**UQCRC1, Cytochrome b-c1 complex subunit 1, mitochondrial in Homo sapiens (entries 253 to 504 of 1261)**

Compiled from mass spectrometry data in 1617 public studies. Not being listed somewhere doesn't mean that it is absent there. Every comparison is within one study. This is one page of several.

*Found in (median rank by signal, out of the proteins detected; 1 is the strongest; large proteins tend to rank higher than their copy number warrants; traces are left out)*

- epithelial cells: no. 300 of 2900 (1 study)
- LUHMES cells: no. 380 of 4700 (2 studies, 190 to 580)
- MKL-1 cells (Homo sapiens with Merkel cell polyomavirus): no. 350 of 3900 (1 study)
- AGS cells: no. 400 of 5300 (3 studies, 280 to 950)
- cortical plate: no. 280 of 2600 (1 study)
- cortical organoids: no. 390 of 4800 (5 studies, 290 to 800)
- urothelial tumor cells: no. 340 of 3700 (1 study)
- urinary bladder: no. 310 of 3100 (2 studies, 130 to 490)
- VM-Cub-1 cells: no. 270 of 2400 (1 study)
- enteroids: no. 440 of 6300 (1 study)
- bone marrow: no. 350 of 3800 (2 studies, 260 to 440)
- SW1463 cells: no. 520 of 8600 (1 study)
- 2-cell embryo: no. 440 of 6100 (1 study)
- HEK293T cells (Homo sapiens with Severe acute respiratory syndrome coronavirus 2): no. 410 of 5200 (1 study)
- iPSC-derived myoblasts: no. 430 of 5700 (1 study)
- HK-2 cells: no. 380 of 4600 (2 studies, 360 to 410)
- A549 cells (Homo sapiens with Influenza B virus): no. 410 of 5300 (1 study)
- lung adenocarcinoma cells: no. 420 of 5600 (3 studies, 340 to 500)
- MOLM-13 cells: no. 400 of 4800 (4 studies, 35 to 690)
- LGG275 astrocytoma cells: no. 410 of 5300 (1 study)
- colon organoids: no. 330 of 3300 (3 studies, 160 to 520)
- A549 cells (Homo sapiens with Human adenovirus C serotype 5): no. 430 of 5600 (1 study)
- D283 Med cells: no. 560 of 9600 (1 study)
- 293T cells: no. 420 of 5400 (2 studies, 400 to 440)
- HEL92.1.7 cells: no. 440 of 5800 (1 study)
- OMM2.3 cells: no. 330 of 3300 (1 study)
- SK-N-SH cells: no. 330 of 3300 (1 study)
- HSMM-C3 cells: no. 370 of 4100 (1 study)
- MCF7-TR cells: no. 320 of 3100 (1 study)
- trophoblast stem cells: no. 420 of 5200 (2 studies, 340 to 500)
- RD cells: no. 510 of 7700 (2 studies, 430 to 590)
- lentoid bodies: no. 540 of 8700 (1 study)
- iPSC-derived podocytes: no. 340 of 3400 (1 study)
- NCI-H660 cells: no. 560 of 9500 (1 study)
- monocyte-derived mature dendritic cells (Homo sapiens with Human alphaherpesvirus 1): no. 360 of 3900 (1 study)
- blastocyst: no. 440 of 5800 (1 study)
- 3D bone model: no. 340 of 3300 (1 study)
- Ewing sarcoma xenograft tumors (Homo sapiens with Mus musculus): no. 440 of 5600 (1 study)
- endometrium: no. 370 of 4000 (1 study)
- umbilical cord blood: no. 270 of 2200 (1 study)
- MEG-01 cells: no. 500 of 7300 (2 studies, 460 to 540)
- memory T cells: no. 440 of 5500 (1 study)
- MCF7 cells: no. 380 of 4200 (36 studies, middle half 260 to 500)
- OE19 cells: no. 340 of 3200 (1 study)
- OE33 cells: no. 400 of 4600 (2 studies, 350 to 450)
- EOL-1 cells: no. 450 of 5900 (1 study)
- nasal epithelium ALI culture: no. 390 of 4300 (1 study)
- amniotic fluid cells: no. 310 of 2700 (1 study)
- A549 cells: no. 470 of 6200 (30 studies, middle half 330 to 600)
- nasal epithelium ALI culture (Homo sapiens with Severe acute respiratory syndrome coronavirus 2): no. 390 of 4300 (1 study)
- Patu-T cells: no. 310 of 2800 (1 study)
- SD-1 cells: no. 450 of 5700 (1 study)
- GAMG cells: no. 500 of 7000 (2 studies, 480 to 520)
- naive T cells: no. 440 of 5400 (1 study)
- A-498 cells: no. 440 of 5300 (2 studies, 430 to 440)
- H460 cells: no. 420 of 4800 (2 studies, 360 to 470)
- monocyte-derived mature dendritic cells: no. 380 of 3900 (1 study)
- LX-2 cells: no. 520 of 7300 (2 studies, 320 to 710)
- Ramos cells: no. 410 of 4500 (5 studies, 290 to 1100)
- KG-1a cells: no. 470 of 6000 (1 study)
- HepaRG cells: no. 290 of 2200 (3 studies, 250 to 300)
- 1411H cells: no. 280 of 2100 (1 study)
- HT-29 cells: no. 520 of 7100 (6 studies, 360 to 1600)
- RPMI-8226 cells: no. 430 of 4900 (3 studies, 120 to 730)
- glioblastoma: no. 360 of 3400 (8 studies, middle half 260 to 630)
- U251 cells: no. 450 of 5400 (3 studies, 340 to 580)
- bronchial epithelial cells: no. 420 of 4600 (2 studies, 280 to 550)
- monocyte-derived mature dendritic cells (Homo sapiens with Human alphaherpesvirus 2): no. 380 of 3900 (1 study)
- prostate: no. 310 of 2500 (4 studies, 200 to 760)
- mature monocyte-derived dendritic cells (Homo sapiens with human herpesvirus 1): no. 380 of 3800 (1 study)
- pancreatic tumor: no. 440 of 5100 (4 studies, 330 to 660)
- dental pulp stem cells: no. 410 of 4400 (1 study)
- pancreatic tumor epithelium: no. 350 of 3200 (1 study)
- NBL-S cells: no. 390 of 3900 (1 study)
- OECM-1 cells: no. 510 of 6700 (1 study)
- differentiated neural progenitor cells: no. 480 of 5900 (1 study)
- bone marrow reticulocytes: no. 260 of 1700 (1 study)
- HEL cells: no. 460 of 5500 (1 study)
- mature monocyte-derived dendritic cells: no. 390 of 3800 (1 study)
- SKM-1 cells: no. 490 of 6000 (1 study)
- olfactory neuroepithelial cells: no. 340 of 2900 (1 study)
- UM-UC-3 cells: no. 410 of 4100 (2 studies, 240 to 570)
- chronic lymphocytic leukemia cells: no. 390 of 3800 (3 studies, 220 to 400)
- SCaBER cells: no. 460 of 5400 (1 study)
- SCC13 cells: no. 420 of 4400 (1 study)
- tumor-associated macrophages: no. 430 of 4700 (2 studies, 290 to 580)
- HL-60 cells: no. 430 of 4600 (6 studies, 240 to 1400)
- OKF6/TERT1 cells: no. 410 of 4100 (1 study)
- A549-hACE2 cells: no. 530 of 6700 (1 study)
- Burkitt lymphoma tumor: no. 450 of 4900 (1 study)
- JHOC-5 cells: no. 530 of 6900 (2 studies, 500 to 560)
- HGEK-16 gingival keratinocytes (Homo sapiens with Aggregatibacter actinomycetemcomitans): no. 370 of 3300 (1 study)
- DLD-1 cells: no. 420 of 4200 (8 studies, middle half 350 to 470)
- mobilized peripheral blood CD34+ cells: no. 590 of 8300 (1 study)
- monocyte-derived dendritic cells: no. 300 of 2100 (1 study)
- HGEK-16 gingival keratinocytes (Homo sapiens with Aggregatibacter aphrophilus with Aggregatibacter actinomycetemcomitans): no. 370 of 3300 (1 study)
- lung tumor: no. 450 of 4700 (5 studies, 220 to 1100)
- skin organoid epidermis: no. 540 of 7100 (1 study)
- leukemic stem/progenitor cells: no. 570 of 7800 (1 study)
- KG-1 cells: no. 500 of 6000 (1 study)
- head and neck squamous cell carcinoma tumor: no. 620 of 9200 (1 study)
- brain microvascular endothelial cells: no. 450 of 4900 (5 studies, 370 to 510)
- SK-N-SH cells (Homo sapiens with Japanese encephalitis virus): no. 370 of 3200 (1 study)
- regulatory T cells: no. 360 of 3100 (1 study)
- MUTZ-3 cells: no. 420 of 4200 (1 study)
- SaOS-2 cells: no. 480 of 5400 (2 studies, 97 to 860)
- CuFi-5 cells: no. 400 of 3700 (1 study)
- BxPC-3 cells: no. 380 of 3300 (3 studies, 380 to 510)
- OCI-AML2 cells: no. 480 of 5200 (2 studies, 440 to 510)
- H1299 cells: no. 560 of 7300 (3 studies, 160 to 890)
- LNCaP cells: no. 460 of 5000 (8 studies, middle half 270 to 520)
- pancreatic islets: no. 450 of 4700 (3 studies, 410 to 910)
- lung alveoli: no. 270 of 1700 (1 study)
- Caco-2 cells: no. 450 of 4500 (7 studies, 240 to 2100)
- colon submucosa/wall: no. 360 of 3000 (1 study)
- NB4 cells: no. 470 of 4900 (2 studies, 280 to 650)
- A549-hACE2 cells (Homo sapiens with Severe acute respiratory syndrome coronavirus 2): no. 550 of 6700 (1 study)
- Tig120 fibroblasts: no. 390 of 3500 (1 study)
- T47D cells: no. 440 of 4300 (8 studies, middle half 330 to 590)
- UMRC-2 cells: no. 330 of 2400 (1 study)
- SET-2 cells: no. 520 of 5900 (1 study)
- PC-3 cells: no. 510 of 5800 (10 studies, middle half 420 to 660)
- T-REx-293 cells: no. 570 of 7100 (2 studies, 520 to 620)
- Caco-2 cells (Homo sapiens with Severe acute respiratory syndrome coronavirus 2): no. 480 of 5100 (4 studies, 390 to 610)
- oocytes: no. 300 of 1900 (1 study)
- iPSC-derived midbrain dopaminergic neurons: no. 560 of 6800 (2 studies, 500 to 620)
- THP-1 macrophages: no. 430 of 4000 (10 studies, middle half 370 to 590)
- macrophages: no. 410 of 3600 (2 studies, 280 to 540)
- A549-ACE2 cells (Homo sapiens with Severe acute respiratory syndrome coronavirus 2): no. 510 of 5700 (3 studies, 460 to 1200)
- duodenum: no. 250 of 1300 (2 studies, 230 to 270)
- monocyte-derived macrophages: no. 400 of 3400 (11 studies, middle half 290 to 490)
- HEK293A cells: no. 450 of 4400 (1 study)
- skull: no. 440 of 4200 (2 studies, 330 to 550)
- SF188 cells: no. 360 of 2800 (1 study)
- astrocytes (Homo sapiens with Human immunodeficiency virus 1 with Severe acute respiratory syndrome coronavirus 2): no. 510 of 5600 (1 study)
- A549 cells (Homo sapiens with Influenza A virus): no. 580 of 7100 (4 studies, 410 to 640)
- Huh-7 Lunet cells: no. 360 of 2700 (1 study)
- monocytes: no. 370 of 2900 (4 studies, 140 to 670)
- CD4+CCR6+ T cells: no. 490 of 5000 (1 study)
- hematopoietic stem cells: no. 410 of 3500 (1 study)
- hepatic stellate cells: no. 550 of 6400 (1 study)
- cancer-associated fibroblasts: no. 570 of 6700 (2 studies, 260 to 880)
- Kasumi-1 cells: no. 460 of 4500 (3 studies, 310 to 2500)
- SK-N-SH cells (Homo sapiens with West Nile virus): no. 390 of 3200 (1 study)
- high-grade glioma: no. 410 of 3500 (2 studies, 170 to 650)
- SK-N-SH cells (Homo sapiens with Severe acute respiratory syndrome coronavirus 2): no. 470 of 4600 (1 study)
- NCI-H1975 cells: no. 520 of 5500 (2 studies, 500 to 530)
- THP-1 cells: no. 460 of 4400 (20 studies, middle half 360 to 760)
- CD3+ T cells: no. 390 of 3100 (1 study)
- glioma stem cells: no. 590 of 7000 (3 studies, 250 to 780)
- astrocytes: no. 440 of 4000 (3 studies, 420 to 510)
- ReN-derived astrocytes: no. 340 of 2300 (1 study)
- N/TERT-1 keratinocytes: no. 580 of 6900 (1 study)
- mature monocyte-derived dendritic cells (Homo sapiens with human herpesvirus 2): no. 440 of 3800 (1 study)
- gingival epithelial cells: no. 240 of 1100 (1 study)
- astrocytes (Homo sapiens with Severe acute respiratory syndrome coronavirus 2): no. 530 of 5600 (1 study)
- thyroid gland: no. 450 of 4000 (3 studies, 43 to 790)
- iPSC-derived neurons: no. 580 of 6800 (6 studies, 480 to 1200)
- WPMY-1 cells: no. 400 of 3100 (1 study)
- PNT1A cells: no. 520 of 5300 (1 study)
- A549 cells (Homo sapiens with Severe acute respiratory syndrome coronavirus 2): no. 460 of 4100 (4 studies, 340 to 520)
- iPS cells: no. 420 of 3400 (5 studies, 330 to 610)
- skin-derived mast cells: no. 460 of 4100 (1 study)
- SK-N-BE(2) cells: no. 590 of 6600 (2 studies, 480 to 690)
- A2780 cells: no. 570 of 6100 (4 studies, 240 to 640)
- HEK293T cells: no. 520 of 5100 (48 studies, middle half 350 to 860)
- HPAF-II cells: no. 380 of 2700 (3 studies, 260 to 540)
- dorsolateral prefrontal cortex: no. 390 of 2800 (1 study)
- LNCaP-abl cells: no. 320 of 1900 (1 study)
- A549-ACE2 cells (Homo sapiens with Severe acute respiratory syndrome-related coronavirus): no. 550 of 5700 (1 study)
- AsPC-1 cells: no. 460 of 4000 (3 studies, 240 to 750)
- induced regulatory T cells: no. 430 of 3500 (1 study)
- endothelial colony forming cells: no. 670 of 8300 (1 study)
- Calu-3 cells (Homo sapiens with Severe acute respiratory syndrome coronavirus 2): no. 630 of 7400 (4 studies, 240 to 980)
- dermal lymphatic endothelial cells: no. 500 of 4600 (1 study)
- liver sinusoidal endothelial cells: no. 610 of 6800 (1 study)
- SUIT-2.028 cells: no. 310 of 1700 (1 study)
- melanoma: no. 630 of 7300 (3 studies, 420 to 2700)
- T24 cells: no. 560 of 5700 (3 studies, 220 to 760)
- air-liquid interface bronchial epithelial cultures (Homo sapiens with Rhinovirus C): no. 320 of 1900 (1 study)
- induced pluripotent stem cells: no. 620 of 7000 (20 studies, middle half 400 to 950)
- EBC-1 cells: no. 520 of 5000 (2 studies, 520 to 530)
- pluripotent stem cell-derived neurons: no. 470 of 4100 (1 study)
- A673 cells: no. 570 of 5900 (2 studies, 450 to 700)
- epidermis of skin equivalent: no. 450 of 3700 (1 study)
- iPSC-derived neural cells: no. 680 of 8300 (1 study)
- PL45 cells: no. 370 of 2500 (1 study)
- bronchial epithelial cells (Homo sapiens with Severe acute respiratory syndrome coronavirus 2): no. 550 of 5400 (1 study)
- B-ALL cells: no. 320 of 1800 (1 study)
- SK-N-BE(2) cells (Homo sapiens with Human alphaherpesvirus 3): no. 560 of 5600 (1 study)
- AC16 cells: no. 600 of 6500 (2 studies, 550 to 660)
- bronchial epithelial cells (Homo sapiens with Severe acute respiratory syndrome-related coronavirus): no. 550 of 5400 (1 study)
- HGEK-16 gingival keratinocytes (Homo sapiens with Aggregatibacter aphrophilus): no. 440 of 3300 (1 study)
- NCI-H23 cells: no. 560 of 5400 (2 studies, 380 to 740)
- HFE145 cells: no. 370 of 2400 (1 study)
- MD55A3 cells: no. 670 of 7700 (1 study)
- Huh7 cells (Homo sapiens with Severe acute respiratory syndrome coronavirus 2): no. 590 of 5900 (2 studies, 350 to 820)
- conventional CD4+ T cells: no. 420 of 3000 (1 study)
- AMO-1 cells: no. 480 of 3900 (2 studies, 430 to 530)
- cancer cell lines: no. 640 of 6900 (2 studies, 620 to 650)
- LNCaP AI cells: no. 630 of 6700 (1 study)
- A1847 cells: no. 510 of 4400 (1 study)
- Huh7 cells (Homo sapiens with SARS coronavirus): no. 620 of 6500 (1 study)
- SUM159PT cells: no. 570 of 5600 (6 studies, 250 to 3300)
- meibomian gland carcinoma cells: no. 470 of 3800 (1 study)
- epidermis: no. 330 of 1900 (5 studies, 170 to 430)
- WM-266-4 cells: no. 380 of 2500 (1 study)
- U2OS cells: no. 540 of 4800 (20 studies, middle half 370 to 710)
- pericytes: no. 620 of 6500 (1 study)
- HFE cells: no. 320 of 1700 (1 study)
- hTERT RPE-1 cells: no. 660 of 7100 (3 studies, 340 to 1900)
- neural progenitor cells: no. 590 of 5700 (5 studies, 530 to 1000)
- meninges: no. 410 of 2800 (2 studies, 350 to 460)
- cultured breast cell line: no. 650 of 6900 (1 study)
- N/TERT keratinocytes: no. 540 of 4700 (1 study)
- HLE-B3 cells: no. 530 of 4600 (1 study)
- cerebral arteries: no. 160 of 430 (1 study)
- BT40 cells: no. 540 of 4600 (1 study)
- stem cell-derived islets: no. 540 of 4700 (1 study)
- HEK293 Flp-In cells: no. 720 of 8400 (1 study)
- dermis: no. 380 of 2300 (3 studies, 310 to 830)
- umbilical vein endothelial cells: no. 510 of 4100 (6 studies, 420 to 1000)
- CD4+ T cells: no. 570 of 5200 (4 studies, 200 to 980)
- ALL-SIL cells: no. 450 of 3300 (1 study)
- QBI-293 cells: no. 660 of 7000 (1 study)
- NCI-H929 cells: no. 730 of 8500 (1 study)
- gastric tumor stroma: no. 310 of 1500 (1 study)
- cholangiocytes: no. 690 of 7500 (1 study)
- breast tumor: no. 450 of 3200 (9 studies, middle half 250 to 560)
- bone marrow plasma cells: no. 560 of 4900 (2 studies, 180 to 940)
- HGEK-16 gingival keratinocytes: no. 440 of 3100 (1 study)
- thymus: no. 440 of 3100 (1 study)
- cortical neurons: no. 370 of 2200 (1 study)
- kidney tubular epithelial cells: no. 770 of 9200 (1 study)
- ovarian carcinoma: no. 530 of 4400 (1 study)
- RKO cells: no. 580 of 5200 (9 studies, middle half 430 to 1000)
- pancreatic cancer cells: no. 640 of 6300 (3 studies, 220 to 1500)
- A549-ACE2 cells: no. 600 of 5700 (3 studies, 450 to 1100)
- HEK293 cells: no. 590 of 5400 (51 studies, middle half 410 to 800)
- naive B cells: no. 460 of 3300 (2 studies, 310 to 620)
- A375 cells: no. 610 of 5800 (15 studies, middle half 570 to 800)
- H1944 cells: no. 420 of 2700 (1 study)
- KARPAS-45 cells: no. 470 of 3400 (1 study)
- Hs 578T cells: no. 610 of 5800 (1 study)
- LN-229 cells: no. 430 of 2900 (1 study)
- NCI-H1650 cells: no. 470 of 3300 (1 study)
- skin dermal-epidermal junction: no. 250 of 920 (1 study)
- activated CD4+ T cells: no. 480 of 3400 (1 study)
- PL-21 cells: no. 620 of 5700 (1 study)
- Panc-1 cells: no. 610 of 5600 (8 studies, middle half 460 to 740)
- small airway: no. 420 of 2600 (1 study)
- H1688 cells: no. 380 of 2200 (1 study)